Polar cationic metabolites in human JHOC5 ovarian cancer cells with inducible FDX2 knockout, grown with doxycycline

JHOC5 is a human ovarian clear cell carcinoma line. In this engineered clone the endogenous FDX2 gene, which encodes a ferredoxin needed for mitochondrial iron-sulfur cluster assembly, was deleted, and FDX2 is supplied from a doxycycline-inducible transgene. These cells were kept in doxycycline, so FDX2 was expressed. Small polar metabolites were measured by capillary electrophoresis–mass spectrometry in positive ion mode and normalised to cell protein.

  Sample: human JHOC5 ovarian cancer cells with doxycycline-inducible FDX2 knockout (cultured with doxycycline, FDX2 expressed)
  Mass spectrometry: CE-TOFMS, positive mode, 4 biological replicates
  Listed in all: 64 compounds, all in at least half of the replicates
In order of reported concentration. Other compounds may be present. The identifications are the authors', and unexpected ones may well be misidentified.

Molecule,Found in
Glutamic acid,4/4
Glutathione,4/4
Glutamine,4/4
Phosphorylcholine,4/4
Urea,4/4
Glutathione disulfide,4/4
Taurine,4/4
Threonine,4/4
Glycine,4/4
Creatine,4/4
Valine,4/4
Leucine,4/4
Isoleucine,4/4
Aspartic acid,4/4
Tyrosine,4/4
Serine,4/4
Thymidine,4/4
Uridine,4/4
Phenylalanine,4/4
Alanine,4/4
Proline,4/4
Glycerophosphocholine,4/4
beta-Alanine,4/4
Histidine,4/4
Lysine,4/4
1-Methylnicotinamide,4/4
Methionine,4/4
Hypotaurine,4/4
Betaine,4/4
Choline,4/4
Tryptophan,4/4
Arginine,4/4
N-Acetylglucosamine,4/4
Carnitine,4/4
Asparagine,4/4
Cystathionine,4/4
gamma-Glutamylcysteine,4/4
S-Adenosylmethionine,4/4
Ornithine,4/4
Hydroxyproline,4/4
Hypoxanthine,4/4
Putrescine,4/4
2-Aminoadipic acid,4/4
Thiamine,4/4
CAR 2:0,4/4
Inosine,4/4
"N,N-Dimethylglycine",4/4
GABA,4/4
Citrulline,4/4
Nicotinamide,3/4
S-Lactoylglutathione,3/4
Trimethylamine N-oxide,4/4
Creatinine,4/4
Spermidine,4/4
Cytidine,4/4
gamma-Butyrobetaine,4/4
Pyridoxine,4/4
5'-Methylthioadenosine,4/4
Adenosine,4/4
N1-Acetylspermidine,4/4
"N6,N6,N6-Trimethyllysine",4/4
N-Acetylputrescine,2/4
S-Adenosylhomocysteine,2/4
N8-Acetylspermidine,4/4

Glutamate, reduced glutathione and glutamine lead the list, which is typical of proliferating cultured cells. Phosphocholine and taurine are also prominent. Trimethylamine N-oxide is not normally made by these cells and probably comes from the serum in the medium.